# Steroid sulfatase (microsomal), isozyme S (sts) in Danio rerio [F1QB82]

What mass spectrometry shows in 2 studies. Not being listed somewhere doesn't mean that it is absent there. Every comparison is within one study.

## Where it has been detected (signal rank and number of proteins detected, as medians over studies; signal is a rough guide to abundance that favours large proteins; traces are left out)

• sperm  rank 2900 of 4700 (1 study)

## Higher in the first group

• day 14 (stationary phase) vs day 8 (exponential phase), in zebrafish PAC2 embryonic cell line cultured cells: 2x (n=4)
• day 28 (late stationary phase) vs day 4 (early exponential phase), in zebrafish PAC2 embryonic cell line cultured cells: 6.5x (n=3)
• day 18 (early stationary phase) vs day 7 (mid-exponential phase), in zebrafish PAC2 embryonic cell line cultured cells: 3.4x (n=3)